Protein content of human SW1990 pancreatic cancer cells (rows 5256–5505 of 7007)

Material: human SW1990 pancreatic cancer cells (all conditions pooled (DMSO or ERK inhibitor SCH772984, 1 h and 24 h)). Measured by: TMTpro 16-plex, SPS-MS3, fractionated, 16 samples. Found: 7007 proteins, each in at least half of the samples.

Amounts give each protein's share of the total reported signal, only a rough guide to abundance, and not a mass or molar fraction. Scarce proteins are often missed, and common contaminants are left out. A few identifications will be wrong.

* SFT2D3 — 6.2 ppm
* CROT — 6.2 ppm
* IMPACT — 6.2 ppm
* BUD13 — 6.2 ppm
* ARNT — 6.2 ppm
* LIG4 — 6.2 ppm
* P3H4 — 6.2 ppm
* MRM1 — 6.2 ppm
* LYPD3 — 6.2 ppm
* ZBTB11 — 6.2 ppm
* EYA3 — 6.2 ppm
* BAG4 — 6.2 ppm
* ZXDC — 6.2 ppm
* KCTD14 — 6.1 ppm
* MED28 — 6.1 ppm
* BAD — 6.1 ppm
* ZNF629 — 6.1 ppm
* VPS28 — 6.1 ppm
* SLC20A2 — 6.1 ppm
* PIK3R1 — 6.1 ppm
* GIMAP4 — 6.1 ppm
* BCAS3 — 6.1 ppm
* SLC44A1 — 6.1 ppm
* PHF19 — 6.1 ppm
* TRAF6 — 6.1 ppm
* KMT2A — 6.1 ppm
* LARP1B — 6.1 ppm
* CKS2 — 6.1 ppm
* LOX — 6.1 ppm
* CINP — 6 ppm
* POTEE/POTEF — 6 ppm
* PDE6D — 6 ppm
* DCAF11 — 6 ppm
* DGKZ — 6 ppm
* XXYLT1 — 6 ppm
* SLC25A35 — 6 ppm
* CYBC1 — 6 ppm
* ELOA — 6 ppm
* SPRED2 — 6 ppm
* GMEB1 — 6 ppm
* SELENOO — 6 ppm
* TMCC1 — 6 ppm
* ZHX2 — 6 ppm
* STIM2 — 5.9 ppm
* DDHD2 — 5.9 ppm
* CDC34 — 5.9 ppm
* AAGAB — 5.9 ppm
* PLCB4 — 5.9 ppm
* RAB5IF — 5.9 ppm
* MTNAP1 — 5.9 ppm
* SLC35E1 — 5.9 ppm
* PPIC — 5.9 ppm
* CIB1 — 5.9 ppm
* RBM3 — 5.9 ppm
* KHK — 5.9 ppm
* WFDC2 — 5.9 ppm
* KIRREL1 — 5.9 ppm
* GPR89B/GPR89A — 5.9 ppm
* DPF3 — 5.9 ppm
* BTN3A3 — 5.9 ppm
* SPRYD7 — 5.9 ppm
* WBP2 — 5.8 ppm
* NFYB — 5.8 ppm
* SNX13 — 5.8 ppm
* SEMA3A — 5.8 ppm
* PCBD2 — 5.8 ppm
* POT1 — 5.8 ppm
* INTS11 — 5.8 ppm
* LRRC8D — 5.8 ppm
* SMURF1 — 5.8 ppm
* PLEKHO2 — 5.8 ppm
* ARHGAP21 — 5.8 ppm
* RSRC1 — 5.8 ppm
* ENG — 5.8 ppm
* PIGH — 5.8 ppm
* FBXO22 — 5.8 ppm
* FDX2 — 5.8 ppm
* MIEN1 — 5.8 ppm
* ARHGEF28 — 5.8 ppm
* KRIT1 — 5.8 ppm
* JMJD6 — 5.8 ppm
* VPS37A — 5.7 ppm
* SIKE1 — 5.7 ppm
* CHD6 — 5.7 ppm
* CHD7 — 5.7 ppm
* TCF3 — 5.7 ppm
* DCAF16 — 5.7 ppm
* PKMYT1 — 5.7 ppm
* RETREG3 — 5.7 ppm
* DSN1 — 5.7 ppm
* CRELD1 — 5.7 ppm
* CHURC1 — 5.7 ppm
* BIRC5 — 5.7 ppm
* TRIM44 — 5.7 ppm
* SEC14L1 — 5.7 ppm
* HS1BP3 — 5.7 ppm
* SGTB — 5.7 ppm
* BLTP3A — 5.7 ppm
* SSH2 — 5.7 ppm
* STK32C — 5.7 ppm
* PRPF40B — 5.6 ppm
* WDR37 — 5.6 ppm
* TULP3 — 5.6 ppm
* B3GNT3 — 5.6 ppm
* IQSEC1 — 5.6 ppm
* ANKRD10 — 5.6 ppm
* TTC5 — 5.6 ppm
* LAMTOR3 — 5.6 ppm
* RFX5 — 5.6 ppm
* RPP25L — 5.6 ppm
* NFRKB — 5.6 ppm
* DGKE — 5.6 ppm
* SMARCAL1 — 5.6 ppm
* RASSF7 — 5.6 ppm
* SHROOM2 — 5.6 ppm
* L3MBTL3 — 5.6 ppm
* TPRN — 5.6 ppm
* TREX1 — 5.6 ppm
* RAB33B — 5.6 ppm
* BEND3 — 5.5 ppm
* WNK2 — 5.5 ppm
* MBIP — 5.5 ppm
* NFATC3 — 5.5 ppm
* FADD — 5.5 ppm
* BLZF1 — 5.5 ppm
* UPF3A — 5.5 ppm
* H1-3 — 5.5 ppm
* RDH13 — 5.5 ppm
* CASP1 — 5.5 ppm
* TBC1D17 — 5.5 ppm
* RAB25 — 5.5 ppm
* SLC30A6 — 5.5 ppm
* IP6K1 — 5.5 ppm
* TAF2 — 5.5 ppm
* SCPEP1 — 5.5 ppm
* TMEM237 — 5.5 ppm
* FLYWCH1 — 5.5 ppm
* ZNF644 — 5.5 ppm
* SDCCAG8 — 5.5 ppm
* DCAF6 — 5.5 ppm
* ACTR8 — 5.5 ppm
* DDX28 — 5.5 ppm
* BET1L — 5.5 ppm
* RERE — 5.5 ppm
* MLX — 5.4 ppm
* GPN1 — 5.4 ppm
* TENT4B — 5.4 ppm
* HEATR6 — 5.4 ppm
* THAP4 — 5.4 ppm
* CDIPT — 5.4 ppm
* FBXO3 — 5.4 ppm
* CABIN1 — 5.4 ppm
* POGLUT1 — 5.4 ppm
* RSL24D1 — 5.4 ppm
* HDAC10 — 5.4 ppm
* TIMMDC1 — 5.4 ppm
* MRPL41 — 5.4 ppm
* CSNK1G2 — 5.4 ppm
* C19orf47 — 5.4 ppm
* ABRAXAS1 — 5.4 ppm
* FAM83A — 5.4 ppm
* RBMX2 — 5.4 ppm
* CAMLG — 5.4 ppm
* ELOVL1 — 5.4 ppm
* CD58 — 5.4 ppm
* C1orf198 — 5.4 ppm
* SYNGR2 — 5.4 ppm
* CTU1 — 5.4 ppm
* LGALSL — 5.4 ppm
* HEXIM2 — 5.4 ppm
* CDC26 — 5.4 ppm
* SERINC1 — 5.3 ppm
* CADM4 — 5.3 ppm
* CCDC127 — 5.3 ppm
* ATP1A3 — 5.3 ppm
* TEX30 — 5.3 ppm
* TRABD — 5.3 ppm
* CBR4 — 5.3 ppm
* QTRT2 — 5.3 ppm
* ZCCHC9 — 5.3 ppm
* WWC1 — 5.3 ppm
* PHLDA2 — 5.3 ppm
* NHS — 5.3 ppm
* CHKB — 5.3 ppm
* AHCYL2 — 5.3 ppm
* WIPI1 — 5.3 ppm
* GALNS — 5.3 ppm
* NEXN — 5.3 ppm
* LYRM1 — 5.3 ppm
* SFXN4 — 5.3 ppm
* TDRD3 — 5.3 ppm
* MSMO1 — 5.3 ppm
* ITPRIP — 5.3 ppm
* DUSP23 — 5.3 ppm
* SH3BP2 — 5.3 ppm
* IFNGR1 — 5.3 ppm
* KMT2D — 5.3 ppm
* MTMR14 — 5.3 ppm
* MB21D2 — 5.2 ppm
* SLIT2 — 5.2 ppm
* ANKRD40 — 5.2 ppm
* NRBP2 — 5.2 ppm
* NEMP1 — 5.2 ppm
* NDUFS5 — 5.2 ppm
* MED18 — 5.2 ppm
* CTU2 — 5.2 ppm
* STXBP5 — 5.2 ppm
* COX17 — 5.2 ppm
* INPP4A — 5.2 ppm
* SUPT4H1 — 5.2 ppm
* LLPH — 5.2 ppm
* COMMD10 — 5.2 ppm
* GAN — 5.2 ppm
* RIMOC1 — 5.2 ppm
* ZNF845 — 5.2 ppm
* RTL8A — 5.2 ppm
* GATC — 5.2 ppm
* SLC25A19 — 5.2 ppm
* CMTM7 — 5.2 ppm
* TJP3 — 5.2 ppm
* RBL1 — 5.2 ppm
* LDAF1 — 5.2 ppm
* ITGBL1 — 5.2 ppm
* BMI1 — 5.1 ppm
* FOSL2 — 5.1 ppm
* STX17 — 5.1 ppm
* XPC — 5.1 ppm
* TACO1 — 5.1 ppm
* EPB41L5 — 5.1 ppm
* GXYLT1 — 5.1 ppm
* CACNA2D1 — 5.1 ppm
* CCNDBP1 — 5.1 ppm
* TNRC18 — 5.1 ppm
* NUFIP1 — 5.1 ppm
* ATF2 — 5.1 ppm
* OPHN1 — 5.1 ppm
* PHRF1 — 5.1 ppm
* APBB1 — 5.1 ppm
* DCAKD — 5.1 ppm
* ACSS1 — 5.1 ppm
* HSPB8 — 5.1 ppm
* SS18L1 — 5.1 ppm
* SMAD2 — 5.1 ppm
* ANAPC16 — 5.1 ppm
* MIS12 — 5.1 ppm
* TRAPPC11 — 5.1 ppm
* SASS6 — 5 ppm
* IGFBP4 — 5 ppm
* LIMD1 — 5 ppm
* ERCC4 — 5 ppm